== Saccharomyces cerevisiae KIN82 Serine/threonine-protein kinase KIN82 [P25341] ==

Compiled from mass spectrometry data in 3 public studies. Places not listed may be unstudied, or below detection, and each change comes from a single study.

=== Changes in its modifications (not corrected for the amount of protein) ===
* S14 phosphorylation (P25341): nitrogen starvation vs exponential growth, wild type — Saccharomyces cerevisiae wild-type cells grown in synthetic dextrose complete medium — 1.8x higher (n=6)
* S203 phosphorylation (P25341): rapamycin for 1 h vs untreated, in npr1 deletion cells — Saccharomyces cerevisiae cells grown in synthetic dextrose complete medium — 2.2x higher (n=3)
* S206 phosphorylation (P25341): rim15 deletion vs wild type, both treated with rapamycin for 1 h — Saccharomyces cerevisiae cells grown in synthetic dextrose complete medium — 2.4x lower (n=3)
* S206 phosphorylation (P25341): rapamycin for 1 h vs untreated, in npr1 deletion cells — Saccharomyces cerevisiae cells grown in synthetic dextrose complete medium — 2.1x higher (n=3)
* S206 phosphorylation (P25341): nitrogen starvation vs exponential growth, wild type — Saccharomyces cerevisiae wild-type cells grown in synthetic dextrose complete medium — 1.5x lower (n=6)
* S206 phosphorylation (P25341): starvation vs exponential growth — Saccharomyces cerevisiae BY4741 cells — 1.5x higher (n=2)
* S224 phosphorylation (P25341): rapamycin for 1 h vs untreated, in npr1 deletion cells — Saccharomyces cerevisiae cells grown in synthetic dextrose complete medium — 3.5x higher (n=3)
* S244 phosphorylation (P25341): rapamycin for 1 h vs untreated, in npr1 deletion cells — Saccharomyces cerevisiae cells grown in synthetic dextrose complete medium — 3.4x higher (n=3)
* S269 phosphorylation (P25341): rapamycin for 1 h vs untreated, in npr1 deletion cells — Saccharomyces cerevisiae cells grown in synthetic dextrose complete medium — 2.2x higher (n=3)
* S269 phosphorylation (P25341): starvation vs exponential growth — Saccharomyces cerevisiae BY4741 cells — 4.3x higher (n=2)
* S292 phosphorylation (P25341): rapamycin for 1 h vs untreated, in npr1 deletion cells — Saccharomyces cerevisiae cells grown in synthetic dextrose complete medium — 2.3x higher (n=3)
* S642 phosphorylation (P25341): rapamycin for 1 h vs untreated, in npr1 deletion cells — Saccharomyces cerevisiae cells grown in synthetic dextrose complete medium — 2.2x higher (n=3)
* T261 phosphorylation (P25341): rapamycin for 1 h vs untreated, in npr1 deletion cells — Saccharomyces cerevisiae cells grown in synthetic dextrose complete medium — 1.6x higher (n=3)
* T261 phosphorylation (P25341): nitrogen starvation vs exponential growth, wild type — Saccharomyces cerevisiae wild-type cells grown in synthetic dextrose complete medium — 3.1x lower (n=6)